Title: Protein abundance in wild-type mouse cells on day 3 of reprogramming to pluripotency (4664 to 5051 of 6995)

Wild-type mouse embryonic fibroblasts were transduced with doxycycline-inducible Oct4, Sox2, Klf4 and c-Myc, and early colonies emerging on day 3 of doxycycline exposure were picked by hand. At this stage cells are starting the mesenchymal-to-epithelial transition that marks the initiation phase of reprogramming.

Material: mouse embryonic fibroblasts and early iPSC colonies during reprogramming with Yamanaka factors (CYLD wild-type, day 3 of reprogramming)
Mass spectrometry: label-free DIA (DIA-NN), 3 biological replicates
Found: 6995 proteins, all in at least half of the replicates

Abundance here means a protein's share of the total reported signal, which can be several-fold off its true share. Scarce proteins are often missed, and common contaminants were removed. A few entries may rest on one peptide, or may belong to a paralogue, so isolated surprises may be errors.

rank	gene	description	share (ppm)	seen in
4664	Hdac6	Protein deacetylase HDAC6	17	3/3
4665	Tcaf2	TRPM8 channel-associated factor 2	17	3/3
4666	Khdc4	KH homology domain-containing protein 4	17	3/3
4667	Usp34	Ubiquitin carboxyl-terminal hydrolase 34	17	3/3
4668	Slc35f6	Solute carrier family 35 member F6	17	3/3
4669	Gpn1	GPN-loop GTPase 1	17	3/3
4670	Tesl1	Testin	17	3/3
4671	Mtmr6	Phosphatidylinositol-3,5-bisphosphate 3-phosphatase MTMR6	17	3/3
4672	Washc4	WASH complex subunit 4	17	3/3
4673	Pja1/Pja2	E3 ubiquitin-protein ligase Praja-1	17	3/3
4674	Scel	Sciellin	17	3/3
4675	Mrps33	Small ribosomal subunit protein mS33	17	3/3
4676	Mzt2	Mitotic-spindle organizing protein 2	17	3/3
4677	Sirt1	NAD-dependent protein deacetylase sirtuin-1	17	3/3
4678	Gpatch8	G patch domain-containing protein 8	17	3/3
4679	Ppil4	Peptidyl-prolyl cis-trans isomerase-like 4	17	3/3
4680	Mcts2/Mcts1	Malignant T-cell-amplified sequence 2	17	3/3
4681	Hdac3	Histone deacetylase 3	17	3/3
4682	Nopchap1	NOP protein chaperone 1	17	3/3
4683	Rint1	RAD50-interacting protein 1	17	3/3
4684	Ddx49	Probable ATP-dependent RNA helicase DDX49	17	3/3
4685	Cbll1	E3 ubiquitin-protein ligase Hakai	17	3/3
4686	Alcam	CD166 antigen	17	3/3
4687	Gm20767	Predicted gene, 21761	17	3/3
4688	Arf5	ADP-ribosylation factor 5	17	3/3
4689	Sap130	Histone deacetylase complex subunit SAP130	17	3/3
4690	Cdk18	Cyclin-dependent kinase 18	17	3/3
4691	Tbc1d2	TBC1 domain family member 2A	17	3/3
4692	Hdhd2	Haloacid dehalogenase-like hydrolase domain-containing protein 2	17	3/3
4693	Gm55359	Complex1_LYR_dom domain-containing protein	17	3/3
4694	Prdm2	PR domain-containing 2, with ZNF domain	17	3/3
4695	Cd40	Tumor necrosis factor receptor superfamily member 5	17	3/3
4696	Zrsr2-ps1	U2 small nuclear ribonucleoprotein auxiliary factor 35 kDa subunit-related protein 2-like	17	3/3
4697	Trappc5	Trafficking protein particle complex subunit 5	17	3/3
4698	Cenpv	Centromere protein V	17	3/3
4699	Pdlim4	PDZ and LIM domain protein 4	17	3/3
4700	Trappc13	Trafficking protein particle complex subunit 13	17	3/3
4701	Parp12	Protein mono-ADP-ribosyltransferase PARP12	17	3/3
4702	Dennd5a	DENN domain-containing protein 5A	17	3/3
4703	Rybp	RING1 and YY1-binding protein	17	3/3
4704	Pfdn4	Prefoldin subunit 4	17	3/3
4705	Ube2g2	Ubiquitin-conjugating enzyme E2 G2	17	3/3
4706	Polr3h	DNA-directed RNA polymerase III subunit RPC8	17	3/3
4707	Tmem128	Transmembrane protein 128	17	3/3
4708	Cars2	Probable cysteine--tRNA ligase, mitochondrial	17	3/3
4709	Capn6	Calpain-6	17	3/3
4710	Pbxip1	Pre-B-cell leukemia transcription factor-interacting protein 1	17	3/3
4711	Tdrd7	Tudor domain-containing protein 7	17	3/3
4712	Rere	Arginine-glutamic acid dipeptide repeats protein	17	3/3
4713	Alg9	Alpha-1,2-mannosyltransferase ALG9	17	3/3
4714	Gfpt2	Glutamine--fructose-6-phosphate aminotransferase [isomerizing] 2	17	3/3
4715	Otulin	Ubiquitin thioesterase otulin	17	3/3
4716	Ppp2r5e	Serine/threonine-protein phosphatase 2A 56 kDa regulatory subunit epsilon isoform	17	3/3
4717	Desi1	Desumoylating isopeptidase 1	17	3/3
4718	Ints10	Integrator complex subunit 10	17	3/3
4719	Gtf3c6	General transcription factor 3C polypeptide 6	17	2/3
4720	Zfp512b	Zinc finger protein 512B	17	3/3
4721	Uprt	Uracil phosphoribosyltransferase homolog	17	3/3
4722	Ndufb7	NADH dehydrogenase [ubiquinone] 1 beta subcomplex subunit 7	17	3/3
4723	Sqle	Squalene monooxygenase	17	3/3
4724	Dse	Dermatan-sulfate epimerase	17	3/3
4725	Tacc1	Transforming acidic coiled-coil-containing protein 1	17	3/3
4726	Hus1	Checkpoint protein HUS1	17	3/3
4727	Pkd2	Polycystin-2	17	3/3
4728	Lsm14b	Protein LSM14 homolog B	17	3/3
4729	Them6	Protein THEM6	17	3/3
4730	Nmnat3	Nicotinamide/nicotinic acid mononucleotide adenylyltransferase 3	17	3/3
4731	Gtf3c5	General transcription factor 3C polypeptide 5	17	3/3
4732	Eif2b2	Translation initiation factor eIF2B subunit beta	16	3/3
4733	Steep1	STING ER exit protein	16	3/3
4734	Fitm2	Acyl-coenzyme A diphosphatase FITM2	16	3/3
4735	Usp22	Ubiquitin carboxyl-terminal hydrolase 22	16	3/3
4736	Smg7	Nonsense-mediated mRNA decay factor SMG7	16	3/3
4737	Cmip	C-Maf-inducing protein	16	3/3
4738	Thbs1	Thrombospondin-1	16	3/3
4739	Clta	Clathrin light chain A	16	3/3
4740	Evi5	Ecotropic viral integration site 5 protein	16	3/3
4741	Cggbp1	CGG triplet repeat-binding protein 1	16	3/3
4742	Pou4f2	POU domain, class 4, transcription factor 2	16	3/3
4743	Sulf2	Extracellular sulfatase Sulf-2	16	3/3
4744	Map3k3	Mitogen-activated protein kinase kinase kinase 3	16	3/3
4745	Chmp6	Charged multivesicular body protein 6	16	3/3
4746	Vps18	Vacuolar protein sorting-associated protein 18 homolog	16	3/3
4747	Xylb	Xylulose kinase	16	3/3
4748	Kdm3b	Lysine-specific demethylase 3B	16	3/3
4749	Tspan3	Tetraspanin-3	16	3/3
4750	Kdm3a	Lysine-specific demethylase 3A	16	3/3
4751	Usp28	Ubiquitin carboxyl-terminal hydrolase 28	16	3/3
4752	Ccdc134	Coiled-coil domain-containing protein 134	16	3/3
4753	Hmbox1	Homeobox-containing protein 1	16	3/3
4754	Sqor	Sulfide:quinone oxidoreductase, mitochondrial	16	3/3
4755	Mex3d	RNA-binding protein MEX3D	16	3/3
4756	C4b	Complement C4-B	16	3/3
4757	Iqgap3	IQ motif-containing GTPase-activating protein 3	16	3/3
4758	Bgn	Biglycan	16	3/3
4759	Gpat4	Glycerol-3-phosphate acyltransferase 4	16	3/3
4760	Uqcc2	Ubiquinol-cytochrome c reductase complex assembly factor 2	16	3/3
4761	Mrpl49	Large ribosomal subunit protein mL49	16	3/3
4762	Mrtfa	Myocardin-related transcription factor A	16	3/3
4763	Rfk	Riboflavin kinase	16	3/3
4764	Gnaq	Guanine nucleotide-binding protein G(q) subunit alpha	16	3/3
4765	Sco1	Protein SCO1 homolog, mitochondrial	16	3/3
4766	Ints11	Integrator complex subunit 11	16	3/3
4767	Smpdl3b	Acid sphingomyelinase-like phosphodiesterase 3b	16	3/3
4768	Gxylt1	Glucoside xylosyltransferase 1	16	3/3
4769	Mapkapk3	MAP kinase-activated protein kinase 3	16	3/3
4770	Lgals8	Galectin-8	16	3/3
4771	Coa8	Cytochrome c oxidase assembly factor 8	16	3/3
4772	Slc25a30	Kidney mitochondrial carrier protein 1	16	3/3
4773	Ppp1r14a	Protein phosphatase 1 regulatory subunit 14A	16	3/3
4774	Ubac2	Ubiquitin-associated domain-containing protein 2	16	3/3
4775	Urgcp	Up-regulator of cell proliferation	16	3/3
4776	Odf2	Outer dense fiber protein 2	16	3/3
4777	Plekha5	Pleckstrin homology domain-containing, family A member 5	16	3/3
4778	Tyw1	S-adenosyl-L-methionine-dependent tRNA 4-demethylwyosine synthase TYW1	16	3/3
4779	Arfgef2	Brefeldin A-inhibited guanine nucleotide-exchange protein 2	16	3/3
4780	Rapgef2	Rap guanine nucleotide exchange factor 2	16	3/3
4781	Med18	Mediator of RNA polymerase II transcription subunit 18	16	3/3
4782	Trim32	E3 ubiquitin-protein ligase TRIM32	16	3/3
4783	Syf2	Pre-mRNA-splicing factor SYF2	16	3/3
4784	Aurkb	Aurora kinase B	16	3/3
4785	Tom1l2	TOM1-like protein 2	16	3/3
4786	Coq8b	Atypical kinase COQ8B, mitochondrial	16	3/3
4787	Armc10	Armadillo repeat-containing protein 10	16	3/3
4788	Pip5k1a	Phosphatidylinositol 4-phosphate 5-kinase type-1 alpha	16	3/3
4789	Ydjc	Carbohydrate deacetylase	16	3/3
4790	Ttpal	Alpha-tocopherol transfer protein-like	16	3/3
4791	Pan3	PAN2-PAN3 deadenylation complex subunit Pan3	16	3/3
4792	Spdl1	Protein Spindly	16	3/3
4793	Trappc10	Trafficking protein particle complex subunit 10	16	3/3
4794	Pcdhgb7	Protocadherin gamma B7	16	3/3
4795	Zzef1	Zinc finger ZZ-type and EF-hand domain-containing protein 1	16	3/3
4796	Aen	Apoptosis-enhancing nuclease	16	3/3
4797	Frmd4a	FERM domain-containing protein 4A	16	3/3
4798	Atp7a	Copper-transporting ATPase 1	16	3/3
4799	Nectin2	Nectin-2	16	3/3
4800	Traf3ip2	E3 ubiquitin ligase TRAF3IP2	16	3/3
4801	Sos1	Son of sevenless homolog 1	16	3/3
4802	Timm22	Mitochondrial import inner membrane translocase subunit Tim22	16	3/3
4803	Asap1	Arf-GAP with SH3 domain, ANK repeat and PH domain-containing protein 1	16	3/3
4804	Agap1	Arf-GAP with GTPase, ANK repeat and PH domain-containing protein 1	16	3/3
4805	Nagk	N-acetyl-D-glucosamine kinase	16	3/3
4806	Gtf2h4	General transcription factor IIH subunit 4	16	3/3
4807	Slc35c1	GDP-fucose transporter 1	16	3/3
4808	Dvl3	Segment polarity protein dishevelled homolog DVL-3	16	3/3
4809	Susd6	Sushi domain-containing protein 6	16	2/3
4810	Cdk5rap1	Mitochondrial tRNA methylthiotransferase CDK5RAP1	16	3/3
4811	Gosr2	Golgi SNAP receptor complex member 2	16	3/3
4812	Pdcd2l	Programmed cell death protein 2-like	16	3/3
4813	Tango6	Transport and Golgi organization protein 6 homolog	16	3/3
4814	Pdpr	Pyruvate dehydrogenase phosphatase regulatory subunit, mitochondrial	16	3/3
4815	Fer	Tyrosine-protein kinase Fer	16	3/3
4816	Cenpe	Centromere-associated protein E	16	3/3
4817	B4galnt1	Beta-1,4 N-acetylgalactosaminyltransferase 1	16	3/3
4818	Ppt1	Palmitoyl-protein thioesterase 1	16	3/3
4819	Naglu	Alpha-N-acetylglucosaminidase	16	3/3
4820	Dhtkd1/Ist1	2-oxoadipate dehydrogenase complex component E1	16	3/3
4821	Arid1b	AT-rich interactive domain-containing protein 1B	16	3/3
4822	Toe1	Target of EGR1 protein 1	16	3/3
4823	Pcf11	Pre-mRNA cleavage complex 2 protein Pcf11	16	3/3
4824	Rad51ap1	RAD51-associated protein 1	16	3/3
4825	Oma1	Metalloendopeptidase OMA1, mitochondrial	16	3/3
4826	Ppie	Peptidyl-prolyl cis-trans isomerase E	16	3/3
4827	Nsd3	Histone-lysine N-methyltransferase NSD3	16	3/3
4828	Tk1	Thymidine kinase, cytosolic	16	3/3
4829	Cabin1	Calcineurin-binding protein 1	16	3/3
4830	Pex14	Peroxisomal membrane protein PEX14	16	3/3
4831	Nr2c2ap	Nuclear receptor 2C2-associated protein	16	3/3
4832	Rnf13	E3 ubiquitin-protein ligase RNF13	16	3/3
4833	Cdc42ep1	Cdc42 effector protein 1	16	3/3
4834	Crlf1	Cytokine receptor-like factor 1	16	3/3
4835	Rbm4	RNA-binding protein 4	16	3/3
4836	Rin1	Ras and Rab interactor 1	16	3/3
4837	Zdhhc3	Palmitoyltransferase ZDHHC3	16	3/3
4838	Slu7	Pre-mRNA-splicing factor SLU7	16	3/3
4839	Nsmce3	Non-structural maintenance of chromosomes element 3 homolog	16	3/3
4840	Ipo13	Importin-13	16	3/3
4841	Dhdds	Dehydrodolichyl diphosphate synthase complex subunit Dhdds	16	3/3
4842	Epb41l1	Band 4.1-like protein 1	16	3/3
4843	Itga9	Integrin alpha-9	16	3/3
4844	Ipo8	Importin-8	16	3/3
4845	Rasa1	RAS p21 protein activator 1	16	3/3
4846	Znf668	Zinc finger protein 668	16	3/3
4847	Stoml3	Stomatin-like protein 3	16	3/3
4848	Tmlhe	Trimethyllysine dioxygenase, mitochondrial	16	3/3
4849	S100a16	Protein S100-A16	16	3/3
4850	Smad1/Smad5	Mothers against decapentaplegic homolog 1	15	3/3
4851	Pdcd4	Programmed cell death protein 4	15	3/3
4852	Q8WUR0	Protein C19orf12 homolog	15	3/3
4853	Znf22	Zinc finger protein 22	15	3/3
4854	Mcm10	Protein MCM10 homolog	15	3/3
4855	Rprd2	Regulation of nuclear pre-mRNA domain-containing protein 2	15	3/3
4856	Eif2ak4	eIF-2-alpha kinase GCN2	15	3/3
4857	Hdhd3	Haloacid dehalogenase-like hydrolase domain-containing protein 3	15	3/3
4858	Dtd2	D-aminoacyl-tRNA deacylase 2	15	3/3
4859	Arhgef40	Rho guanine nucleotide exchange factor 40	15	3/3
4860	Tspan15	Tetraspanin-15	15	3/3
4861	Strip1	Striatin-interacting protein 1	15	3/3
4862	Tox2	TOX high mobility group box family member 2	15	3/3
4863	Trmt10a	tRNA methyltransferase 10 homolog A	15	3/3
4864	Chchd1	Small ribosomal subunit protein mS37	15	3/3
4865	Mef2d	Myocyte-specific enhancer factor 2D	15	3/3
4866	Ctdsp1	Carboxy-terminal domain RNA polymerase II polypeptide A small phosphatase 1	15	3/3
4867	Armcx3	Armadillo repeat-containing X-linked protein 3	15	2/3
4868	B3galt4	Beta-1,3-galactosyltransferase 4	15	3/3
4869	Afg1l	AFG1-like ATPase	15	3/3
4870	Ephb6/Ephb3	Ephrin type-B receptor 6	15	3/3
4871	Prss23	Serine protease 23	15	2/3
4872	Gtf3c2	General transcription factor 3C polypeptide 2	15	3/3
4873	Eif4e2	Eukaryotic translation initiation factor 4E type 2	15	3/3
4874	Pgm2l1	Glucose 1,6-bisphosphate synthase	15	3/3
4875	Cyth3	Cytohesin-3	15	3/3
4876	Yju2	Splicing factor YJU2	15	3/3
4877	Ftl1	Ferritin light chain 1	15	3/3
4878	Rel/Rela	Proto-oncogene c-Rel	15	3/3
4879	Bola1	BolA-like protein 1	15	3/3
4880	Zmynd11	Zinc finger MYND domain-containing protein 11	15	3/3
4881	H2-K1	H-2 class I histocompatibility antigen, K-B alpha chain	15	3/3
4882	Mastl	Serine/threonine-protein kinase greatwall	15	3/3
4883	Bcas2	Pre-mRNA-splicing factor SPF27	15	3/3
4884	Ino80	Chromatin-remodeling ATPase INO80	15	3/3
4885	Acbd5	Acyl-CoA-binding domain-containing protein 5	15	3/3
4886	Add3	Gamma-adducin	15	3/3
4887	Ggact	Gamma-glutamylaminecyclotransferase	15	3/3
4888	Smarcd1/Smarcd3	SWI/SNF-related matrix-associated actin-dependent regulator of chromatin subfamily D member 1	15	3/3
4889	Nlrp10	NACHT, LRR and PYD domains-containing protein 10	15	3/3
4890	Acox3	Peroxisomal acyl-coenzyme A oxidase 3	15	3/3
4891	Trappc6b	Trafficking protein particle complex subunit 6B	15	3/3
4892	Adat3	Probable inactive tRNA-specific adenosine deaminase-like protein 3	15	3/3
4893	Chek1	Serine/threonine-protein kinase Chk1	15	3/3
4894	Stag2	Cohesin subunit SA-2	15	3/3
4895	Znf280c	Zinc finger protein 280C	15	3/3
4896	Znf48	Zinc finger protein 48	15	3/3
4897	Naf1	H/ACA ribonucleoprotein complex non-core subunit NAF1	15	3/3
4898	Nf1	Neurofibromin	15	3/3
4899	Med27	Mediator of RNA polymerase II transcription subunit 27	15	3/3
4900	Mettl15	12S rRNA N(4)-cytidine methyltransferase METTL15	15	3/3
4901	Mrpl52	Large ribosomal subunit protein mL52	15	3/3
4902	Chpf2	Hexosyltransferase	15	3/3
4903	Taf6	Transcription initiation factor TFIID subunit 6	15	3/3
4904	Galnt4	Polypeptide N-acetylgalactosaminyltransferase 4	15	3/3
4905	Crebbp	Histone lysine acetyltransferase CREBBP	15	3/3
4906	Slc44a1	Choline transporter-like protein 1	15	3/3
4907	Commd6	COMM domain-containing protein 6	15	3/3
4908	Rabep1	Rab GTPase-binding effector protein 1	15	3/3
4909	Tefm	Transcription elongation factor, mitochondrial	15	3/3
4910	Loxl1	Lysyl oxidase homolog 1	15	3/3
4911	Dalrd3	DALR anticodon-binding domain-containing protein 3	15	3/3
4912	Vps13d	Vacuolar protein sorting 13D	15	3/3
4913	Fyco1	FYVE and coiled-coil domain-containing protein 1	15	3/3
4914	Nucb1	Nucleobindin-1	15	3/3
4915	Cnot10	CCR4-NOT transcription complex subunit 10	15	3/3
4916	Itga1	Integrin alpha-1	15	3/3
4917	Sac3d1	SAC3 domain-containing protein 1	15	3/3
4918	Pank4	4'-phosphopantetheine phosphatase	15	3/3
4919	Alkbh3	Alpha-ketoglutarate-dependent dioxygenase alkB homolog 3	15	3/3
4920	Fahd1	Oxaloacetate tautomerase FAHD1, mitochondrial	15	3/3
4921	Loxl4	Lysyl oxidase homolog 4	15	2/3
4922	Ndufa13	NADH dehydrogenase [ubiquinone] 1 alpha subcomplex subunit 13	15	3/3
4923	Gpatch1	G patch domain-containing protein 1	15	3/3
4924	Sephs1	Selenide, water dikinase 1	15	3/3
4925	Kdr	Vascular endothelial growth factor receptor 2	15	3/3
4926	B3glct	Beta-1,3-glucosyltransferase	15	3/3
4927	Dab2ip	Disabled homolog 2-interacting protein	15	3/3
4928	Rad17	Cell cycle checkpoint protein RAD17	15	3/3
4929	Uimc1	BRCA1-A complex subunit RAP80	15	3/3
4930	Mboat1	Membrane-bound glycerophospholipid O-acyltransferase 1	15	3/3
4931	Nrf1	Nuclear respiratory factor 1	15	3/3
4932	Ccnyl1	Cyclin-Y-like protein 1	15	3/3
4933	Letmd1	LETM1 domain-containing protein 1	15	3/3
4934	Dusp12	Dual specificity protein phosphatase 12	15	3/3
4935	Manba	Beta-mannosidase	15	3/3
4936	Vps37d	Vacuolar protein sorting-associated protein 37D	15	3/3
4937	Tenm4	Teneurin-4	15	3/3
4938	Elp5	Elongator complex protein 5	15	3/3
4939	Rnf14	E3 ubiquitin-protein ligase RNF14	15	3/3
4940	Bnip1	Vesicle transport protein SEC20	15	3/3
4941	Rdh14	Retinol dehydrogenase 14	15	3/3
4942	Fam8a1	Family with sequence similarity 8, member A1	15	3/3
4943	Cit	Citron Rho-interacting kinase	15	3/3
4944	Pacsin3	Protein kinase C and casein kinase II substrate protein 3	15	3/3
4945	Gid4	Glucose-induced degradation protein 4 homolog	15	3/3
4946	Nt5dc1	5'-nucleotidase domain-containing protein 1	15	3/3
4947	Secisbp2	Selenocysteine insertion sequence-binding protein 2	15	3/3
4948	Pex10	Peroxisome biogenesis factor 10	15	3/3
4949	Senp5	Sentrin-specific protease 5	15	3/3
4950	Gng5	Guanine nucleotide-binding protein G(I)/G(S)/G(O) subunit gamma-5	15	2/3
4951	Tbc1d8b	TBC1 domain family member 8B	15	3/3
4952	Arhgef10	Rho guanine nucleotide exchange factor 10	15	3/3
4953	Setd7	Histone-lysine N-methyltransferase SETD7	15	3/3
4954	Tnfaip2	Tumor necrosis factor alpha-induced protein 2	15	3/3
4955	Man2c1	Alpha-mannosidase 2C1	15	3/3
4956	Nrp2	Neuropilin-2	15	3/3
4957	Rigi	Antiviral innate immune response receptor RIG-I	15	3/3
4958	Arfrp1	ADP-ribosylation factor-related protein 1	15	3/3
4959	Atp2a3	Sarcoplasmic/endoplasmic reticulum calcium ATPase 3	14	3/3
4960	Gcdh	Glutaryl-CoA dehydrogenase, mitochondrial	14	3/3
4961	Tbc1d1	TBC1 domain family member 1	14	3/3
4962	Prnp	Major prion protein	14	3/3
4963	Gm50478	Predicted gene, 50478	14	3/3
4964	Nkd2	Protein naked cuticle homolog 2	14	2/3
4965	Bmpr2	Bone morphogenetic protein receptor type-2	14	3/3
4966	Shcbp1	SHC SH2 domain-binding protein 1	14	3/3
4967	Gpr156	Probable G-protein coupled receptor 156	14	2/3
4968	Stk35	Serine/threonine-protein kinase 35	14	3/3
4969	Ep400	E1A-binding protein p400	14	3/3
4970	Capn5	Calpain-5	14	3/3
4971	Abhd4	(Lyso)-N-acylphosphatidylethanolamine lipase	14	3/3
4972	Rbis	Ribosomal biogenesis factor	14	3/3
4973	Ranbp10	Ran-binding protein 10	14	3/3
4974	Tvp23b	Golgi apparatus membrane protein TVP23 homolog B	14	3/3
4975	Abcg2	Broad substrate specificity ATP-binding cassette transporter ABCG2	14	3/3
4976	Gfer	FAD-linked sulfhydryl oxidase ALR	14	3/3
4977	Zmiz1	Zinc finger MIZ domain-containing protein 1	14	3/3
4978	Mlst8	Target of rapamycin complex subunit LST8	14	3/3
4979	Dym	Dymeclin	14	3/3
4980	Srsf11	Serine and arginine-rich-splicing factor 11	14	3/3
4981	Ocrl	Inositol polyphosphate 5-phosphatase OCRL	14	3/3
4982	Ints12	Integrator complex subunit 12	14	3/3
4983	Mettl2	tRNA N(3)-cytidine methyltransferase METTL2	14	3/3
4984	Thyn1	Thymocyte nuclear protein 1	14	3/3
4985	Micall2	MICAL-like protein 2	14	3/3
4986	Selenoo	Protein adenylyltransferase SelO, mitochondrial	14	3/3
4987	Zcchc7	Zinc finger CCHC domain-containing protein 7	14	3/3
4988	Myorg	Myogenesis-regulating glycosidase	14	3/3
4989	Mrps11	Small ribosomal subunit protein uS11m	14	3/3
4990	Nudt7	Peroxisomal coenzyme A diphosphatase NUDT7	14	3/3
4991	Hax1	HCLS1-associated protein X-1	14	3/3
4992	Ccny	Cyclin-Y	14	3/3
4993	Dera	Deoxyribose-phosphate aldolase	14	3/3
4994	Cdk12	Cyclin-dependent kinase 12	14	3/3
4995	Rad51	DNA repair protein RAD51 homolog 1	14	3/3
4996	Mospd2	Motile sperm domain-containing protein 2	14	3/3
4997	Isca1	Iron-sulfur cluster assembly 1 homolog, mitochondrial	14	3/3
4998	Tbl1xr1	F-box-like/WD repeat-containing protein TBL1XR1	14	3/3
4999	Atp9a	Probable phospholipid-transporting ATPase IIA	14	3/3
5000	Stx17	Syntaxin-17	14	3/3
5001	Tdp1	Tyrosyl-DNA phosphodiesterase 1	14	3/3
5002	Gtpbp3	5-taurinomethyluridine-[tRNA] synthase subunit GTPB3, mitochondrial	14	2/3
5003	Nptx1	Neuronal pentraxin-1	14	3/3
5004	N4bp1	NEDD4-binding protein 1	14	3/3
5005	Chchd4	Mitochondrial intermembrane space import and assembly protein 40	14	3/3
5006	Actbl2	Beta-actin-like protein 2	14	3/3
5007	Polr2m	DNA-directed RNA polymerase II subunit GRINL1A	14	3/3
5008	Abcc3/Abcc1	ATP-binding cassette sub-family C member 3	14	3/3
5009	Tgfb1i1	Transforming growth factor beta-1-induced transcript 1 protein	14	3/3
5010	Pigb	GPI alpha-1,2-mannosyltransferase 3	14	3/3
5011	Thbs2	Thrombospondin-2	14	3/3
5012	Ogdhl	oxoglutarate dehydrogenase (succinyl-transferring)	14	3/3
5013	Hgsnat	Heparan-alpha-glucosaminide N-acetyltransferase	14	3/3
5014	Stard13	StAR-related lipid transfer protein 13	14	3/3
5015	Anapc11	Anaphase-promoting complex subunit 11	14	3/3
5016	Trub1	Pseudouridylate synthase TRUB1	14	3/3
5017	Traf7	E3 ubiquitin-protein ligase TRAF7	14	3/3
5018	Fam76b	Protein FAM76B	14	3/3
5019	Ston1	Stonin-1	14	3/3
5020	Ly6c1	Lymphocyte antigen 6C1	14	3/3
5021	Glt1d1	Glycosyltransferase 1 domain-containing protein 1	14	3/3
5022	Men1	Menin	14	3/3
5023	Sorbs1	Sorbin and SH3 domain-containing protein 1	14	3/3
5024	Zscan20/Znf48/Klf3/…	Zinc finger and SCAN domain-containing protein 20	14	3/3
5025	Fam117b	Protein FAM117B	14	3/3
5026	Haus6	HAUS augmin-like complex, subunit 6	14	3/3
5027	Col4a3	Collagen alpha-3(IV) chain	14	3/3
5028	Lpcat1	Lysophosphatidylcholine acyltransferase 1	14	3/3
5029	Dapk1	Death-associated protein kinase 1	14	3/3
5030	Snap23	Synaptosomal-associated protein 23	14	3/3
5031	Isca2	Iron-sulfur cluster assembly 2 homolog, mitochondrial	14	3/3
5032	Icmt	Protein-S-isoprenylcysteine O-methyltransferase	14	3/3
5033	Alg3	Dol-P-Man:Man(5)GlcNAc(2)-PP-Dol alpha-1,3-mannosyltransferase	14	3/3
5034	Gstt3	Glutathione S-transferase theta-3	14	3/3
5035	Xirp2/Lima1	Xin actin-binding repeat-containing protein 2	14	3/3
5036	Epg5	Ectopic P granules protein 5 homolog	14	3/3
5037	Sptbn2	Spectrin beta chain	14	3/3
5038	Gse1	Genetic suppressor element 1	14	3/3
5039	Sumo3	Small ubiquitin-related modifier 3	14	3/3
5040	Cdca5	Sororin	14	3/3
5041	Sox18	Transcription factor SOX-18	14	3/3
5042	C1galt1	Glycoprotein-N-acetylgalactosamine 3-beta-galactosyltransferase 1	14	3/3
5043	Ppcs	Phosphopantothenate--cysteine ligase	14	3/3
5044	Irs1	Insulin receptor substrate 1	14	3/3
5045	Fra10ac1	Protein FRA10AC1 homolog	14	3/3
5046	Smc1b	Structural maintenance of chromosomes protein 1B	14	3/3
5047	Focad	Focadhesin	14	3/3
5048	Gtf2h3	General transcription factor IIH subunit 3	14	3/3
5049	Manea	Glycoprotein endo-alpha-1,2-mannosidase	14	3/3
5050	Efr3a	Protein EFR3 homolog A	14	3/3
5051	Ank2	Ankyrin-2	14	3/3